## Proteins in the RIPA-insoluble fraction of healthy human liver (1 to 258 of 1550)

After a first RIPA detergent extraction of homogenized liver, the remaining pellet was extracted again, and its proteins were analysed by label-free mass spectrometry. This fraction enriches cytoskeletal and matrix proteins. The tissue is non-tumour liver from resections for colorectal metastases.

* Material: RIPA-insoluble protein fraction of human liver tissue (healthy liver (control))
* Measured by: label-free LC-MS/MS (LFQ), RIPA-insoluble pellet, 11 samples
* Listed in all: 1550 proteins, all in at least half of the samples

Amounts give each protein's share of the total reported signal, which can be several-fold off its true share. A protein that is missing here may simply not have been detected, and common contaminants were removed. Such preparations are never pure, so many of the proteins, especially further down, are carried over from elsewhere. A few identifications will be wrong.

Actin, cytoplasmic 1 (ACTB/ACTG1) [P60709]: 7.4%, usual location: cytoplasm and cytoskeleton; All-trans-retinol dehydrogenase [NAD(+)] ADH4 (ADH4) [P08319]: 2.6%, usual location: cytoplasm; Keratin, type I cytoskeletal 18 (KRT18) [P05783]: 2.5%, usual location: nucleus and cytoplasm; Keratin, type II cytoskeletal 8 (KRT8) [P05787]: 2.5%, usual location: cytoplasm and nucleus; Myosin light chain 6B (MYL6B) [P14649]: 1.8%; All-trans-retinol dehydrogenase [NAD(+)] ADH1B (ADH1B) [P00325]: 1.7%, usual location: cytoplasm; Myosin light polypeptide 6 (MYL6) [P60660]: 1.7%; Alcohol dehydrogenase 1C (ADH1C) [P00326]: 1.6%, usual location: cytoplasm; Alcohol dehydrogenase 1A (ADH1A) [P07327]: 1.6%, usual location: cytoplasm; Carbamoyl-phosphate synthase [ammonia], mitochondrial (CPS1) [P31327]: 1.5%, usual location: mitochondrion and nucleus; Hemoglobin subunit alpha (HBA1) [P69905]: 1.3%; 3-ketoacyl-CoA thiolase, mitochondrial (ACAA2) [P42765]: 0.95%, usual location: mitochondrion; Guanidino acid hydrolase, mitochondrial (AGMAT) [Q9BSE5]: 0.78%, usual location: mitochondrion; Hemoglobin subunit beta (HBB) [P68871]: 0.74%; Neutrophil defensin 3 (DEFA3) [P59666]: 0.74%, usual location: secreted; Neutrophil defensin 1 (DEFA1) [P59665]: 0.73%, usual location: secreted; Isocitrate dehydrogenase [NADP] cytoplasmic (IDH1) [O75874]: 0.7%, usual location: cytoplasm and cytosol; Keratin, type I cytoskeletal 19 (KRT19) [P08727]: 0.7%.
Heat shock protein beta-1 (HSPB1) [P04792]: 0.65%, usual location: cytoplasm and nucleus; Myosin-9 (MYH9) [P35579]: 0.59%, usual location: cytoplasm and cytoskeleton; Histone H3.3 (H3-3A) [P84243]: 0.54%, usual location: nucleus and chromosome; Histone H3.1 (H3C1/H3C15/H3-4/…) [P68431]: 0.54%, usual location: nucleus and chromosome; Pyruvate carboxylase, mitochondrial (PC) [P11498]: 0.5%, usual location: mitochondrion; Phosphoenolpyruvate carboxykinase [GTP], mitochondrial (PCK2) [Q16822]: 0.46%, usual location: mitochondrion; Vimentin (VIM) [P08670]: 0.45%, usual location: cytoplasm and cytoskeleton; Histone H2B type 2-E (H2BC21) [Q16778]: 0.45%, usual location: nucleus and chromosome; Tropomyosin alpha-3 chain (TPM3) [P06753]: 0.45%, usual location: cytoplasm and cytoskeleton; Histone H2B type 1-C/E/F/G/I (H2BC4) [P62807]: 0.45%, usual location: nucleus and chromosome; Desmin (DES) [P17661]: 0.41%, usual location: cytoplasm and myofibril; Albumin (ALB) [P02768]: 0.4%, usual location: secreted; Putative elongation factor 1-alpha-like 3 (EEF1A1P5/EEF1A1) [Q5VTE0]: 0.39%, usual location: cytoplasm; Tropomyosin alpha-1 chain (TPM1) [P09493]: 0.39%, usual location: cytoplasm and cytoskeleton; Histone H3-7 (H3-7) [Q5TEC6]: 0.39%, usual location: nucleus and chromosome; Histone H2A type 2-B (H2AC21) [Q8IUE6]: 0.38%, usual location: nucleus and chromosome; Tropomyosin beta chain (TPM2) [P07951]: 0.38%, usual location: cytoplasm and cytoskeleton; Hemoglobin subunit delta (HBD) [P02042]: 0.37%.
Tubulin alpha-1C chain (TUBA1C) [Q9BQE3]: 0.37%, usual location: cytoplasm and cytoskeleton; Tubulin alpha-1B chain (TUBA1B) [P68363]: 0.37%, usual location: cytoplasm and cytoskeleton; Tubulin alpha-1A chain (TUBA1A/TUBA3D/TUBA3C/…) [Q71U36]: 0.36%, usual location: cytoplasm and cytoskeleton; Tropomyosin alpha-4 chain (TPM4) [P67936]: 0.36%, usual location: cytoplasm and cytoskeleton; Elongation factor 1-alpha 2 (EEF1A2) [Q05639]: 0.34%, usual location: endoplasmic reticulum; Keratin, type II cytoskeletal 7 (KRT7) [P08729]: 0.3%, usual location: cytoplasm; Tubulin beta chain (TUBB) [P07437]: 0.29%, usual location: cytoplasm and cytoskeleton; Collagen alpha-1(I) chain (COL1A1) [P02452]: 0.29%, usual location: secreted and extracellular space; Myosin-14 (MYH14) [Q7Z406]: 0.29%; Betaine--homocysteine S-methyltransferase 1 (BHMT) [Q93088]: 0.27%, usual location: cytoplasm and cytosol; Histone H2A type 1-C (H2AC6) [Q93077]: 0.27%, usual location: nucleus and chromosome; ATP synthase F(1) complex subunit alpha, mitochondrial (ATP5F1A) [P25705]: 0.26%, usual location: mitochondrion and cell membrane; Histone H2A type 1-H (H2AC12/H2AC18/H2AC11/…) [Q96KK5]: 0.25%, usual location: nucleus and chromosome; Histone H2A type 2-C (H2AC20) [Q16777]: 0.25%, usual location: nucleus and chromosome; S-adenosylmethionine synthase isoform type-1 (MAT1A) [Q00266]: 0.25%; Histone H2A.J (H2AJ) [Q9BTM1]: 0.25%, usual location: nucleus and chromosome; Fructose-bisphosphate aldolase B (ALDOB) [P05062]: 0.25%, usual location: cytoplasm and cytosol; Histone H2A.V (H2AZ2/H2AZ1) [Q71UI9]: 0.24%, found in 9 of 11, usual location: nucleus and chromosome.
Elongation factor Tu, mitochondrial (TUFM) [P49411]: 0.24%, usual location: mitochondrion; Multifunctional protein CAD (CAD) [P27708]: 0.24%, usual location: cytoplasm and nucleus; Prelamin-A/C (LMNA) [P02545]: 0.23%, usual location: nucleus and nucleoplasm; Histone H2A type 1-D (H2AC7) [P20671]: 0.23%, usual location: nucleus and chromosome; Aldehyde dehydrogenase, mitochondrial (ALDH2) [P05091]: 0.23%, usual location: mitochondrion; Alanine--glyoxylate aminotransferase (AGXT) [P21549]: 0.22%, usual location: peroxisome; S-methylmethionine--homocysteine S-methyltransferase BHMT2 (BHMT2) [Q9H2M3]: 0.21%; ATP synthase F(1) complex subunit beta, mitochondrial (ATP5F1B) [P06576]: 0.21%, usual location: mitochondrion; Histone H2AX (H2AX) [P16104]: 0.21%, usual location: nucleus and chromosome; Myosin-10 (MYH10) [P35580]: 0.2%, usual location: cell projection and lamellipodium; Hydroxymethylglutaryl-CoA synthase, mitochondrial (HMGCS2) [P54868]: 0.2%, usual location: mitochondrion; Neurofilament heavy polypeptide (NEFH) [P12036]: 0.2%, usual location: cytoplasm and cytoskeleton; Collagen alpha-2(I) chain (COL1A2) [P08123]: 0.2%, usual location: secreted and extracellular space; Tubulin beta-2A chain (TUBB2A) [Q13885]: 0.18%, usual location: cytoplasm and cytoskeleton; Argininosuccinate synthase (ASS1) [P00966]: 0.18%, usual location: cytoplasm and cytosol; Glutathione S-transferase A2 (GSTA2) [P09210]: 0.18%, usual location: cytoplasm; 60 kDa heat shock protein, mitochondrial (HSPD1) [P10809]: 0.18%, usual location: mitochondrion; Tubulin beta-4B chain (TUBB4B) [P68371]: 0.18%, usual location: cytoplasm and cytoskeleton.
Glutathione S-transferase A1 (GSTA1) [P08263]: 0.17%, usual location: cytoplasm; Heterogeneous nuclear ribonucleoprotein M (HNRNPM) [P52272]: 0.17%, usual location: nucleus and nucleolus; Catalase (CAT) [P04040]: 0.17%, usual location: peroxisome; Protein-glutamine gamma-glutamyltransferase 2 (TGM2) [P21980]: 0.17%, usual location: cytoplasm and cytosol; L-xylulose reductase (DCXR) [Q7Z4W1]: 0.17%, usual location: membrane; Phosphatidylethanolamine-binding protein 1 (PEBP1) [P30086]: 0.16%, usual location: cytoplasm; Liver carboxylesterase 1 (CES1) [P23141]: 0.16%, usual location: endoplasmic reticulum and cytoplasm; Methylcrotonoyl-CoA carboxylase beta chain, mitochondrial (MCCC2) [Q9HCC0]: 0.16%, usual location: mitochondrion; Fatty acid-binding protein, liver (FABP1) [P07148]: 0.15%, usual location: cytoplasm; Tubulin alpha-4A chain (TUBA4A) [P68366]: 0.15%, usual location: cytoplasm and cytoskeleton; Collagen alpha-1(III) chain (COL3A1) [P02461]: 0.15%, usual location: secreted and extracellular space; Metallothionein-2 (MT2A) [P02795]: 0.15%; Hydroxymethylglutaryl-CoA synthase, cytoplasmic (HMGCS1) [Q01581]: 0.14%, usual location: cytoplasm; Alcohol dehydrogenase 6 (ADH6) [P28332]: 0.14%, usual location: cytoplasm; Heat shock cognate 71 kDa protein (HSPA8) [P11142]: 0.14%, usual location: cytoplasm and melanosome; Glutamate dehydrogenase 1, mitochondrial (GLUD1/GLUD2) [P00367]: 0.14%, usual location: mitochondrion and endoplasmic reticulum; Peroxiredoxin-1 (PRDX1) [Q06830]: 0.14%, usual location: cytoplasm and melanosome; Enoyl-CoA hydratase, mitochondrial (ECHS1) [P30084]: 0.14%, usual location: mitochondrion.
Immunoglobulin kappa light chain (P0DOX7): 0.13%, usual location: secreted and cell membrane; Decorin (DCN) [P07585]: 0.13%, usual location: secreted and extracellular space; Gelsolin (GSN) [P06396]: 0.13%, usual location: cytoplasm and cytoskeleton; Isocitrate dehydrogenase [NADP], mitochondrial (IDH2) [P48735]: 0.13%, usual location: mitochondrion; Heat shock-related 70 kDa protein 2 (HSPA2) [P54652]: 0.13%, usual location: cytoplasm and cytoskeleton; Aldehyde dehydrogenase X, mitochondrial (ALDH1B1) [P30837]: 0.13%, usual location: mitochondrion; Immunoglobulin kappa constant (IGKC) [P01834]: 0.13%, usual location: secreted and cell membrane; Peptidyl-prolyl cis-trans isomerase F, mitochondrial (PPIF) [P30405]: 0.12%, usual location: mitochondrion; Trifunctional enzyme subunit beta, mitochondrial (HADHB) [P55084]: 0.12%, usual location: mitochondrion and endoplasmic reticulum; Glycerate kinase (GLYCTK) [Q8IVS8]: 0.12%, usual location: cytoplasm and mitochondrion; Myosin-11 (MYH11) [P35749]: 0.12%, usual location: melanosome; Superoxide dismutase [Cu-Zn] (SOD1) [P00441]: 0.12%, usual location: cytoplasm and nucleus; Aldehyde dehydrogenase 1A1 (ALDH1A1) [P00352]: 0.12%, usual location: cytoplasm and cytosol; Large ribosomal subunit protein uL23 (RPL23A) [P62750]: 0.12%, usual location: cytoplasm and nucleus; Tubulin beta-4A chain (TUBB4A) [P04350]: 0.11%, usual location: cytoplasm and cytoskeleton; Aldo-keto reductase family 1 member C1 (AKR1C1) [Q04828]: 0.11%, usual location: cytoplasm and cytosol; Peroxiredoxin-2 (PRDX2) [P32119]: 0.11%, usual location: cytoplasm; Aldo-keto reductase family 1 member C4 (AKR1C4) [P17516]: 0.11%, usual location: cytoplasm and cytosol.
Histone H1.4 (H1-4) [P10412]: 0.11%, usual location: nucleus and chromosome; Fibronectin (FN1) [P02751]: 0.11%, usual location: secreted and extracellular space; Plectin (PLEC) [Q15149]: 0.11%, usual location: cytoplasm and cytoskeleton; Ubiquitin-ribosomal protein eS31 fusion protein (RPS27A/UBB/UBC) [P62979]: 0.11%, usual location: cytoplasm and nucleus; Aldo-keto reductase family 1 member C2 (AKR1C2) [P52895]: 0.1%, usual location: cytoplasm and cytosol; Stress-70 protein, mitochondrial (HSPA9) [P38646]: 0.1%, usual location: mitochondrion and nucleus; Acetyl-CoA acetyltransferase, mitochondrial (ACAT1) [P24752]: 0.1%, usual location: mitochondrion; 7-dehydrocholesterol reductase (DHCR7) [Q9UBM7]: 0.1%, usual location: endoplasmic reticulum; Biglycan (BGN) [P21810]: 0.1%, usual location: secreted and extracellular space; Spectrin alpha chain, non-erythrocytic 1 (SPTAN1) [Q13813]: 0.099%, usual location: cytoplasm and cytoskeleton; Alpha-actinin-4 (ACTN4) [O43707]: 0.097%, usual location: nucleus and cytoplasm; Glyceraldehyde-3-phosphate dehydrogenase (GAPDH) [P04406]: 0.097%, usual location: cytoplasm and cytosol; Ubiquitin-ribosomal protein eL40 fusion protein (UBA52) [P62987]: 0.096%, usual location: cytoplasm and nucleus; C-1-tetrahydrofolate synthase, cytoplasmic (MTHFD1) [P11586]: 0.094%, usual location: cytoplasm; Clusterin (CLU) [P10909]: 0.094%, usual location: secreted and cytoplasm; Histone H1.2 (H1-2) [P16403]: 0.094%, usual location: nucleus and chromosome; Peroxiredoxin-6 (PRDX6) [P30041]: 0.093%, usual location: cytoplasm and lysosome; Methylcrotonoyl-CoA carboxylase subunit alpha, mitochondrial (MCCC1) [Q96RQ3]: 0.092%, usual location: mitochondrion.
Heterogeneous nuclear ribonucleoprotein H2 (HNRNPH2) [P55795]: 0.09%, usual location: nucleus and nucleoplasm; Immunoglobulin gamma-1 heavy chain (IGHG1) [P0DOX5]: 0.09%, usual location: secreted and cell membrane; Poly(rC)-binding protein 1 (PCBP1) [Q15365]: 0.09%, usual location: nucleus and cytoplasm; Delta(3,5)-Delta(2,4)-dienoyl-CoA isomerase, mitochondrial (ECH1) [Q13011]: 0.09%, usual location: mitochondrion and peroxisome; Endoplasmic reticulum chaperone BiP (HSPA5) [P11021]: 0.089%, usual location: endoplasmic reticulum and melanosome; Galactokinase (GALK1) [P51570]: 0.089%; Carbonyl reductase [NADPH] 1 (CBR1) [P16152]: 0.089%, usual location: cytoplasm; Sterol carrier protein 2 (SCP2) [P22307]: 0.089%, usual location: peroxisome and cytoplasm; Collagen alpha-1(II) chain (COL2A1) [P02458]: 0.088%, usual location: secreted and extracellular space; Sarcosine dehydrogenase, mitochondrial (SARDH) [Q9UL12]: 0.088%, usual location: mitochondrion; Poly(rC)-binding protein 2 (PCBP2/PCBP3) [Q15366]: 0.088%, usual location: nucleus and cytoplasm; Immunoglobulin heavy constant gamma 3 (IGHG3) [P01860]: 0.086%, usual location: secreted and cell membrane; E3 SUMO-protein ligase RanBP2 (RANBP2) [P49792]: 0.086%, found in 10 of 11, usual location: nucleus and nuclear pore complex; Putative protein-lysine deacylase ABHD14B (ABHD14B) [Q96IU4]: 0.085%, usual location: cytoplasm and nucleus; Heterogeneous nuclear ribonucleoprotein H (HNRNPH1) [P31943]: 0.085%, usual location: nucleus and nucleoplasm; Peptidyl-prolyl cis-trans isomerase A (PPIA) [P62937]: 0.084%, usual location: cytoplasm and secreted; UTP--glucose-1-phosphate uridylyltransferase (UGP2) [Q16851]: 0.084%, usual location: cytoplasm; Heat shock 70 kDa protein 1A (HSPA1A/HSPA1B) [P0DMV8]: 0.083%, usual location: cytoplasm and nucleus.
Sulfotransferase 1A2 (SULT1A2) [P50226]: 0.083%, usual location: cytoplasm; Cingulin (CGN) [Q9P2M7]: 0.083%, usual location: cell junction and tight junction; Tubulin beta-6 chain (TUBB6) [Q9BUF5]: 0.082%, usual location: cytoplasm and cytoskeleton; Sulfotransferase 1A4 (SULT1A4/SULT1A3) [P0DMN0]: 0.082%, usual location: cytoplasm; Collagen alpha-3(VI) chain (COL6A3) [P12111]: 0.081%, usual location: secreted and extracellular space; Histone H1.3 (H1-3) [P16402]: 0.081%, usual location: nucleus and chromosome; Aldo-keto reductase family 1 member C3 (AKR1C3) [P42330]: 0.08%, usual location: cytoplasm; Large ribosomal subunit protein eL6 (RPL6) [Q02878]: 0.079%, usual location: cytoplasm and cytosol; Sulfotransferase 1A1 (SULT1A1) [P50225]: 0.079%, usual location: cytoplasm; Immunoglobulin heavy constant gamma 2 (IGHG2) [P01859]: 0.079%, usual location: secreted and cell membrane; Filamin-B (FLNB) [O75369]: 0.079%, usual location: cytoplasm and cell cortex; Single-stranded DNA-binding protein, mitochondrial (SSBP1) [Q04837]: 0.079%, usual location: mitochondrion; Protein disulfide-isomerase (P4HB) [P07237]: 0.079%, usual location: endoplasmic reticulum and melanosome; Cytochrome b5 (CYB5A) [P00167]: 0.078%, usual location: endoplasmic reticulum and microsome membrane; Cathepsin D (CTSD) [P07339]: 0.078%, usual location: lysosome and melanosome; Peroxiredoxin-4 (PRDX4) [Q13162]: 0.076%, found in 10 of 11, usual location: cytoplasm and endoplasmic reticulum; Catenin alpha-1 (CTNNA1) [P35221]: 0.075%, usual location: cytoplasm and cytoskeleton; Heterogeneous nuclear ribonucleoprotein F (HNRNPF) [P52597]: 0.075%, usual location: nucleus and nucleoplasm.
Immunoglobulin heavy constant gamma 4 (IGHG4) [P01861]: 0.074%, usual location: secreted and cell membrane; 2-iminobutanoate/2-iminopropanoate deaminase (RIDA) [P52758]: 0.073%, usual location: cytoplasm and nucleus; Serine/arginine-rich splicing factor 3 (SRSF3) [P84103]: 0.072%, usual location: nucleus and cytoplasm; Pyruvate kinase PKLR (PKLR) [P30613]: 0.071%; Fibrinogen alpha chain (FGA) [P02671]: 0.071%, usual location: secreted; Sorbitol dehydrogenase (SORD) [Q00796]: 0.071%, usual location: mitochondrion and cell projection; Large ribosomal subunit protein eL31 (RPL31) [P62899]: 0.07%, usual location: cytoplasm; Propionyl-CoA carboxylase beta chain, mitochondrial (PCCB) [P05166]: 0.069%, usual location: mitochondrion; Lamin-B1 (LMNB1) [P20700]: 0.069%, usual location: nucleus; Immunoglobulin lambda constant 2 (IGLC2/IGLC3) [P0DOY2]: 0.068%, usual location: secreted and cell membrane; Cathepsin B (CTSB) [P07858]: 0.068%, usual location: lysosome and melanosome; Immunoglobulin lambda-like polypeptide 5 (IGLL5/IGLC1) [B9A064]: 0.068%, usual location: secreted; Short/branched chain specific acyl-CoA dehydrogenase, mitochondrial (ACADSB) [P45954]: 0.068%, usual location: mitochondrion; Delta-1-pyrroline-5-carboxylate dehydrogenase, mitochondrial (ALDH4A1) [P30038]: 0.068%, usual location: mitochondrion; 3-ketoacyl-CoA thiolase, peroxisomal (ACAA1) [P09110]: 0.068%, usual location: peroxisome; Glutamine amidotransferase-like class 1 domain-containing protein 3, mitochondrial (GATD3) [P0DPI2]: 0.067%, usual location: mitochondrion; Spectrin beta chain, non-erythrocytic 1 (SPTBN1) [Q01082]: 0.066%, usual location: cytoplasm and cytoskeleton; Alpha-enolase (ENO1) [P06733]: 0.066%, usual location: cytoplasm and cell membrane.
Haptoglobin (HP) [P00738]: 0.066%, usual location: secreted; Vitronectin (VTN) [P04004]: 0.066%, usual location: secreted and extracellular space; 3-hydroxyacyl-CoA dehydrogenase type-2 (HSD17B10) [Q99714]: 0.064%, usual location: mitochondrion; Histone H1.0 (H1-0) [P07305]: 0.064%, usual location: nucleus and chromosome; Glycogen debranching enzyme (AGL) [P35573]: 0.064%, usual location: cytoplasm; Histone H1.5 (H1-5) [P16401]: 0.064%, usual location: nucleus and chromosome; Large ribosomal subunit protein eL32 (RPL32) [P62910]: 0.063%, usual location: cytoplasm; Microsomal glutathione S-transferase 1 (MGST1) [P10620]: 0.063%, usual location: endoplasmic reticulum and mitochondrion; Thiol S-methyltransferase TMT1A (TMT1A) [Q9H8H3]: 0.062%, usual location: lipid droplet and endoplasmic reticulum; Catechol O-methyltransferase (COMT) [P21964]: 0.061%, usual location: cytoplasm and cell membrane; Small ribosomal subunit protein uS11 (RPS14) [P62263]: 0.061%, usual location: cytoplasm and nucleus; Glycine amidinotransferase, mitochondrial (GATM) [P50440]: 0.061%, usual location: mitochondrion and cytoplasm; Golgin subfamily A member 3 (GOLGA3) [Q08378]: 0.061%, usual location: cytoplasm and Golgi; Macrophage migration inhibitory factor (MIF) [P14174]: 0.06%, found in 9 of 11, usual location: secreted and cytoplasm; Profilin-1 (PFN1) [P07737]: 0.06%, usual location: cytoplasm and cytoskeleton; Flavin reductase (NADPH) (BLVRB) [P30043]: 0.06%, usual location: cytoplasm; Cofilin-2 (CFL2) [Q9Y281]: 0.06%, usual location: nucleus and cytoplasm; Ketohexokinase (KHK) [P50053]: 0.06%.
Lumican (LUM) [P51884]: 0.059%, usual location: secreted and extracellular space; Large ribosomal subunit protein eL22 (RPL22) [P35268]: 0.059%, usual location: cytoplasm; Flavin-containing monooxygenase 3 (FMO3) [P31513]: 0.059%, usual location: microsome membrane and endoplasmic reticulum; Fibrinogen gamma chain (FGG) [P02679]: 0.058%, usual location: secreted; Fructose-1,6-bisphosphatase 1 (FBP1) [P09467]: 0.057%; D-3-phosphoglycerate dehydrogenase (PHGDH) [O43175]: 0.057%; Tropomodulin-3 (TMOD3) [Q9NYL9]: 0.057%, usual location: cytoplasm and cytoskeleton; 10 kDa heat shock protein, mitochondrial (HSPE1) [P61604]: 0.056%, usual location: mitochondrion; Small ribosomal subunit protein eS8 (RPS8) [P62241]: 0.056%, usual location: cytoplasm and membrane; Alpha-actinin-1 (ACTN1) [P12814]: 0.056%, usual location: cytoplasm and cytoskeleton; Haptoglobin-related protein (HPR) [P00739]: 0.056%, usual location: secreted; Electron transfer flavoprotein subunit alpha, mitochondrial (ETFA) [P13804]: 0.055%, usual location: mitochondrion; Fibrinogen beta chain (FGB) [P02675]: 0.055%, usual location: secreted; Ras GTPase-activating-like protein IQGAP2 (IQGAP2) [Q13576]: 0.055%; Succinate--CoA ligase [ADP/GDP-forming] subunit alpha, mitochondrial (SUCLG1) [P53597]: 0.055%, usual location: mitochondrion; Histone H4 (H4C1) [P62805]: 0.054%, usual location: nucleus and chromosome; Methanethiol oxidase (SELENBP1) [Q13228]: 0.054%, usual location: nucleus and cytoplasm; Arginase-1 (ARG1) [P05089]: 0.054%, usual location: cytoplasm and cytoplasmic granule.
Serine hydroxymethyltransferase, cytosolic (SHMT1) [P34896]: 0.053%, usual location: cytoplasm; Serotransferrin (TF) [P02787]: 0.053%, usual location: secreted; Peroxisomal bifunctional enzyme (EHHADH) [Q08426]: 0.053%, usual location: peroxisome; Phosphoenolpyruvate carboxykinase, cytosolic [GTP] (PCK1) [P35558]: 0.053%, usual location: cytoplasm and cytosol; Protein disulfide-isomerase A3 (PDIA3) [P30101]: 0.053%, usual location: endoplasmic reticulum and melanosome; Acyl-coenzyme A synthetase ACSM2B, mitochondrial (ACSM2B) [Q68CK6]: 0.052%, usual location: mitochondrion; Large ribosomal subunit protein eL13 (RPL13) [P26373]: 0.052%, usual location: cytoplasm; Formimidoyltransferase-cyclodeaminase (FTCD) [O95954]: 0.052%, usual location: cytoplasm and cytosol; Heterogeneous nuclear ribonucleoprotein H3 (HNRNPH3) [P31942]: 0.051%, usual location: nucleus; Lamin-B2 (LMNB2) [Q03252]: 0.051%, usual location: nucleus; 2-aminomuconic semialdehyde dehydrogenase (ALDH8A1) [Q9H2A2]: 0.05%, usual location: cytoplasm; Septin-11 (SEPTIN11) [Q9NVA2]: 0.049%, found in 9 of 11, usual location: cytoplasm and cytoskeleton; Phosphoglycerate kinase 1 (PGK1) [P00558]: 0.049%, usual location: cytoplasm and cytosol; Galectin-1 (LGALS1) [P09382]: 0.049%, usual location: secreted and extracellular space; Beta-enolase (ENO3) [P13929]: 0.048%, usual location: cytoplasm; Neuroblast differentiation-associated protein AHNAK (AHNAK) [Q09666]: 0.048%, usual location: nucleus; 17-beta-hydroxysteroid dehydrogenase 13 (HSD17B13) [Q7Z5P4]: 0.048%, usual location: lipid droplet and endoplasmic reticulum; GTP-binding nuclear protein Ran (RAN) [P62826]: 0.048%, usual location: nucleus and cytoplasm.
Elongation factor 2 (EEF2) [P13639]: 0.048%, usual location: cytoplasm and nucleus; Calreticulin (CALR) [P27797]: 0.047%, usual location: endoplasmic reticulum and cytoplasm; Heterogeneous nuclear ribonucleoproteins A2/B1 (HNRNPA2B1) [P22626]: 0.047%, usual location: nucleus and nucleoplasm; Acyl-coenzyme A synthetase ACSM2A, mitochondrial (ACSM2A) [Q08AH3]: 0.047%, usual location: mitochondrion; Small ribosomal subunit protein uS10 (RPS20) [P60866]: 0.047%, usual location: cytoplasm; Thioredoxin (TXN) [P10599]: 0.046%, usual location: nucleus and cytoplasm; Endoplasmin (HSP90B1) [P14625]: 0.046%, usual location: endoplasmic reticulum and sarcoplasmic reticulum lumen; Heat shock protein HSP 90-beta (HSP90AB1) [P08238]: 0.046%, usual location: cytoplasm and melanosome; Triokinase/FMN cyclase (TKFC) [Q3LXA3]: 0.045%; GTP:AMP phosphotransferase AK3, mitochondrial (AK3) [Q9UIJ7]: 0.044%, usual location: mitochondrion; Electron transfer flavoprotein subunit beta (ETFB) [P38117]: 0.044%, usual location: mitochondrion; Protein TFG (TFG) [Q92734]: 0.044%, usual location: endoplasmic reticulum; L-lactate dehydrogenase A chain (LDHA) [P00338]: 0.044%, usual location: cytoplasm; Tight junction protein 1 (TJP1) [Q07157]: 0.044%, found in 10 of 11, usual location: cell membrane and cell junction; 1,4-alpha-glucan-branching enzyme (GBE1) [Q04446]: 0.043%; rRNA 2'-O-methyltransferase fibrillarin (FBL) [P22087]: 0.043%, usual location: nucleus and nucleolus; Cytosolic 10-formyltetrahydrofolate dehydrogenase (ALDH1L1) [O75891]: 0.043%, usual location: cytoplasm and cytosol; Basement membrane-specific heparan sulfate proteoglycan core protein (HSPG2) [P98160]: 0.042%, usual location: secreted and extracellular space.
Cofilin-1 (CFL1) [P23528]: 0.042%, usual location: nucleus and cytoplasm; Glutamate--cysteine ligase regulatory subunit (GCLM) [P48507]: 0.042%; Triosephosphate isomerase (TPI1) [P60174]: 0.042%, usual location: cytoplasm; Propionyl-CoA carboxylase alpha chain, mitochondrial (PCCA) [P05165]: 0.042%, usual location: mitochondrion; Aminoacylase-1 (ACY1) [Q03154]: 0.042%, usual location: cytoplasm; ATP synthase F(1) complex subunit delta, mitochondrial (ATP5F1D) [P30049]: 0.042%, usual location: mitochondrion.

Cytoskeletal proteins dominate the pellet: actins, keratins 8 and 18, tubulins and tropomyosins, plus vimentin and desmin from non-parenchymal cells. Histones are also abundant. Actin isoforms share most of their peptides, so the split among them is uncertain. Hemoglobin and neutrophil defensins come from blood within the tissue.